Proteins retained in decellularized human subventricular zone tissue [1-232 of 697]

The subventricular zone lines the lateral ventricles and houses the adult brain's neural stem cell niche. Tissue from this region was taken post mortem from a donor with progressive supranuclear palsy. It was decellularized with a chemical-enzymatic protocol to make a matrix scaffold for culturing neural stem cells and monocytes.

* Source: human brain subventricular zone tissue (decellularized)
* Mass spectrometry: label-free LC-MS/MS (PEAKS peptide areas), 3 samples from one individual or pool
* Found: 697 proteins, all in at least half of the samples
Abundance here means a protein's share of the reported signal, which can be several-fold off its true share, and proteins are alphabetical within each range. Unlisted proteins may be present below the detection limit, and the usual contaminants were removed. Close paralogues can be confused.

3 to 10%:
gene_name	description
CNP	2',3'-cyclic-nucleotide 3'-phosphodiesterase
GFAP	Glial fibrillary acidic protein
MBP	Myelin basic protein
PLP1	Myelin proteolipid protein
TUBA1A	Tubulin alpha-1A chain
TUBA4A	Tubulin alpha-4A chain

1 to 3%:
gene	name
ACTA2	Actin, aortic smooth muscle
ACTB	Actin, cytoplasmic 1
ACTC1	Actin, alpha cardiac muscle 1
ACTG1	Actin, cytoplasmic 2
INA	Alpha-internexin
NEFL	Neurofilament light polypeptide
NEFM	Neurofilament medium polypeptide
TUBA8	Tubulin alpha-8 chain
TUBB	Tubulin beta chain
TUBB2A	Tubulin beta-2A chain
TUBB2B	Tubulin beta-2B chain
TUBB3	Tubulin beta-3 chain
TUBB4A	Tubulin beta-4A chain
TUBB4B	Tubulin beta-4B chain
TUBB6	Tubulin beta-6 chain

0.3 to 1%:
gene	protein_name
CAMK2A	Calcium/calmodulin-dependent protein kinase type II subunit alpha
CKB	Creatine kinase B-type
CLDN11	Claudin-11
CRYAB	Alpha-crystallin B chain
DCTN1	Dynactin subunit 1
DYNC1H1	Cytoplasmic dynein 1 heavy chain 1
EIF4A1	Eukaryotic initiation factor 4A-I
EIF4A2	Eukaryotic initiation factor 4A-II
H2AC1	Histone H2A type 1-A
H2AC18	Histone H2A type 2-A
H2AX	Histone H2AX
H2BC13	Histone H2B type 1-L
H2BC14	Histone H2B type 1-M
H2BC5	Histone H2B type 1-D
H3C15	Histone H3.2
H4C1	Histone H4
HSP90AA1	Heat shock protein HSP 90-alpha
HSP90AB1	Heat shock protein HSP 90-beta
MOG	Myelin-oligodendrocyte glycoprotein
NSF	Vesicle-fusing ATPase
PLEC	Plectin
POTEE	POTE ankyrin domain family member E
POTEF	POTE ankyrin domain family member F
SPTAN1	Spectrin alpha chain, non-erythrocytic 1
SPTBN1	Spectrin beta chain, non-erythrocytic 1
UBA1	Ubiquitin-like modifier-activating enzyme 1
UCHL1	Ubiquitin carboxyl-terminal hydrolase isozyme L1
VIM	Vimentin

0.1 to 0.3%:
gene	protein
AARS1	Alanine--tRNA ligase, cytoplasmic
ACTR1B	Beta-centractin
ADD3	Gamma-adducin
ANK2	Ankyrin-2
ANXA6	Annexin A6
ATP1A1	Sodium/potassium-transporting ATPase subunit alpha-1
ATP1A2	Sodium/potassium-transporting ATPase subunit alpha-2
ATP1A3	Sodium/potassium-transporting ATPase subunit alpha-3
ATP1B1	Sodium/potassium-transporting ATPase subunit beta-1
ATP5F1A	ATP synthase F(1) complex subunit alpha, mitochondrial
CAMK2B	Calcium/calmodulin-dependent protein kinase type II subunit beta
CAMK2D	Calcium/calmodulin-dependent protein kinase type II subunit delta
CAMK2G	Calcium/calmodulin-dependent protein kinase type II subunit gamma
CANX	Calnexin
CBR1	Carbonyl reductase [NADPH] 1
CLTC	Clathrin heavy chain 1
CNTN1	Contactin-1
COL1A1	Collagen alpha-1(I) chain
CTNND2	Catenin delta-2
DNM1	Dynamin-1
DNM3	Dynamin-3
DPYSL2	Dihydropyrimidinase-related protein 2
EEF1A1	Elongation factor 1-alpha 1
EEF1A2	Elongation factor 1-alpha 2
EPB41L2	Band 4.1-like protein 2
EPB41L3	Band 4.1-like protein 3
FASN	Fatty acid synthase
FGB	Fibrinogen beta chain
GLUD1	Glutamate dehydrogenase 1, mitochondrial
GNAO1	Guanine nucleotide-binding protein G(o) subunit alpha
GNAS	Guanine nucleotide-binding protein G(s) subunit alpha isoforms XLas
GPI	Glucose-6-phosphate isomerase
GSN	Gelsolin
H1-2	Histone H1.2
H1-4	Histone H1.4
H2AZ1	Histone H2A.Z
H2AZ2	Histone H2A.V
HBA1	Hemoglobin subunit alpha
HBB	Hemoglobin subunit beta
HBD	Hemoglobin subunit delta
HNRNPA2B1	Heterogeneous nuclear ribonucleoproteins A2/B1
HNRNPC	Heterogeneous nuclear ribonucleoproteins C1/C2
HSP90AA2P	Heat shock protein HSP 90-alpha A2
HSPA12A	Heat shock 70 kDa protein 12A
IDH2	Isocitrate dehydrogenase [NADP], mitochondrial
LMNA	Prelamin-A/C
MACF1	Microtubule-actin cross-linking factor 1, isoforms 1/2/3/4/5
MAP1A	Microtubule-associated protein 1A
MAP1B	Microtubule-associated protein 1B
MAP2	Microtubule-associated protein 2
MYH10	Myosin-10
MYH11	Myosin-11
MYH6	Myosin-6
MYH7	Myosin-7
MYO5A	Unconventional myosin-Va
NCAM1	Neural cell adhesion molecule 1
NEFH	Neurofilament heavy polypeptide
NFASC	Neurofascin
NPTN	Neuroplastin
PFKP	ATP-dependent 6-phosphofructokinase, platelet type
PGAM1	Phosphoglycerate mutase 1
PGAM2	Phosphoglycerate mutase 2
PPIA	Peptidyl-prolyl cis-trans isomerase A
PPP2R1A	Serine/threonine-protein phosphatase 2A 65 kDa regulatory subunit A alpha isoform
PTPRS	Receptor-type tyrosine-protein phosphatase S
RAB1A	Ras-related protein Rab-1A
SDHA	Succinate dehydrogenase [ubiquinone] flavoprotein subunit, mitochondrial
SEPTIN9	Septin-9
STX1A	Syntaxin-1A
STX1B	Syntaxin-1B
STXBP1	Syntaxin-binding protein 1
TPPP	Tubulin polymerization-promoting protein
UGT8	2-hydroxyacylsphingosine 1-beta-galactosyltransferase
VCAN	Versican core protein
VDAC1	Non-selective voltage-gated ion channel VDAC1
VSNL1	Visinin-like protein 1
XRCC5	X-ray repair cross-complementing protein 5
YWHAB	14-3-3 protein beta/alpha
YWHAE	14-3-3 protein epsilon
YWHAG	14-3-3 protein gamma
YWHAZ	14-3-3 protein zeta/delta

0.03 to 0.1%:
symbol	description
A2M	Alpha-2-macroglobulin
ADD1	Alpha-adducin
AKR1A1	Aldo-keto reductase family 1 member A1
ALDOA	Fructose-bisphosphate aldolase A
ANLN	Anillin
ATL1	Atlastin-1
ATP12A	Potassium-transporting ATPase alpha chain 2
ATP5F1B	ATP synthase F(1) complex subunit beta, mitochondrial
ATP6V1A	V-type proton ATPase catalytic subunit A
ATP6V1B2	V-type proton ATPase subunit B, brain isoform
ATP6V1C1	V-type proton ATPase subunit C 1
BASP1	Brain acid soluble protein 1
BIN1	Myc box-dependent-interacting protein 1
CALM2	Calmodulin-2
CCT5	T-complex protein 1 subunit epsilon
CDC42BPB	Serine/threonine-protein kinase MRCK beta
CNTNAP1	Contactin-associated protein 1
COL1A2	Collagen alpha-2(I) chain
COL2A1	Collagen alpha-1(II) chain
CRMP1	Dihydropyrimidinase-related protein 1
CS	Citrate synthase, mitochondrial
DNM2	Dynamin-2
DPYSL5	Dihydropyrimidinase-related protein 5
DST	Dystonin
EEF2	Elongation factor 2
ENO1	Alpha-enolase
ENPP6	Glycerophosphocholine cholinephosphodiesterase ENPP6
EPB41L1	Band 4.1-like protein 1
FGA	Fibrinogen alpha chain
GAPDH	Glyceraldehyde-3-phosphate dehydrogenase
GDI1	Rab GDP dissociation inhibitor alpha
GNAI1	Guanine nucleotide-binding protein G(i) subunit alpha-1
GNAI2	Guanine nucleotide-binding protein G(i) subunit alpha-2
GNAI3	Guanine nucleotide-binding protein G(i) subunit alpha-3
GNB1	Guanine nucleotide-binding protein G(I)/G(S)/G(T) subunit beta-1
H1-0	Histone H1.0
HACD3	Very-long-chain (3R)-3-hydroxyacyl-CoA dehydratase 3
HK1	Hexokinase-1
HPCAL4	Hippocalcin-like protein 4
HSP90AA4P	Putative heat shock protein HSP 90-alpha A4
HSPA1A	Heat shock 70 kDa protein 1A
HSPA1L	Heat shock 70 kDa protein 1-like
HSPA2	Heat shock-related 70 kDa protein 2
HSPA8	Heat shock cognate 71 kDa protein
IDH3A	Isocitrate dehydrogenase [NAD] subunit alpha, mitochondrial
IGSF8	Immunoglobulin superfamily member 8
INF2	Inverted formin-2
MAPT	Microtubule-associated protein tau
MOBP	Myelin-associated oligodendrocyte basic protein
MYH4	Myosin-4
MYH9	Myosin-9
NAP1L1	Nucleosome assembly protein 1-like 1
NCALD	Neurocalcin-delta
NCAN	Neurocan core protein
NCDN	Neurochondrin
NCL	Nucleolin
PACSIN1	Protein kinase C and casein kinase substrate in neurons protein 1
PAFAH1B1	Platelet-activating factor acetylhydrolase IB subunit beta
PHGDH	D-3-phosphoglycerate dehydrogenase
PKM	Pyruvate kinase PKM
PPP2R2A	Serine/threonine-protein phosphatase 2A 55 kDa regulatory subunit B alpha isoform
PRDX1	Peroxiredoxin-1
PRDX5	Peroxiredoxin-5, mitochondrial
PRKCA	Protein kinase C alpha type
PRKCB	Protein kinase C beta type
PRKCG	Protein kinase C gamma type
PRKDC	DNA-dependent protein kinase catalytic subunit
PRPH	Peripherin
PTGES3	Prostaglandin E synthase 3
PYGB	Glycogen phosphorylase, brain form
RAB10	Ras-related protein Rab-10
RAB11FIP1	Rab11 family-interacting protein 1
RAB14	Ras-related protein Rab-14
RAB1B	Ras-related protein Rab-1B
RAB35	Ras-related protein Rab-35
RAB39B	Ras-related protein Rab-39B
RAB3A	Ras-related protein Rab-3A
RAB3C	Ras-related protein Rab-3C
RAB6A	Ras-related protein Rab-6A
RAB6B	Ras-related protein Rab-6B
RAB8A	Ras-related protein Rab-8A
RAC1	Ras-related C3 botulinum toxin substrate 1
RPS27A	Ubiquitin-ribosomal protein eS31 fusion protein
RPS3	Small ribosomal subunit protein uS3
RUFY3	Protein RUFY3
SEPTIN7	Septin-7
SEPTIN8	Septin-8
SIRT2	NAD-dependent protein deacetylase sirtuin-2
SLC25A4	ADP/ATP translocase 1
SLC25A5	ADP/ATP translocase 2
SLC25A6	ADP/ATP translocase 3
SNAP25	Synaptosomal-associated protein 25
SNX3	Sorting nexin-3
SPTBN2	Spectrin beta chain, non-erythrocytic 2
SYN1	Synapsin-1
TKT	Transketolase
UBA52	Ubiquitin-ribosomal protein eL40 fusion protein
UBB	Polyubiquitin-B
USP5	Ubiquitin carboxyl-terminal hydrolase 5
VPS35	Vacuolar protein sorting-associated protein 35
YWHAH	14-3-3 protein eta
YWHAQ	14-3-3 protein theta

Myelin proteins MBP, PLP1 and CNP lead the list, with MOG and claudin-11 also present, reflecting the white matter that borders the zone. Histones are still prominent, showing that some nuclear material survived decellularization. Axonemal dynein DNAH5 may come from the ciliated ependymal lining of the ventricle. The replicates are technical repeats from a single donor with a neurodegenerative disease.